FKBP5 – peptidylprolyl isomerase, Equus caballus

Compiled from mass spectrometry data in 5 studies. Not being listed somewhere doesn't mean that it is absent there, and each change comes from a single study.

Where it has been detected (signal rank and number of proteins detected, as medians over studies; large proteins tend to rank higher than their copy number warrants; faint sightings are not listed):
superficial digital flexor tendon [#1300 of 4600 (1 study)]
endometrium [#1000 of 2000 (1 study)]
deep digital flexor tendon [#1600 of 3900 (1 study)]
common digital extensor tendon [#1600 of 3800 (1 study)]
myofibroblasts [#1600 of 3200 (1 study)]
right ventricle [#2100 of 4600 (1 study)]
right atrium [#2200 of 4800 (1 study)]
left atrium [#2100 of 3800 (2 studies, 2000 to 2200)]
left ventricle [#2500 of 4500 (1 study)]

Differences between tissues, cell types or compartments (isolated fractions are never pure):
superficial digital flexor tendon vs common digital extensor tendon [Equus caballus]: 1.5× higher (n=19)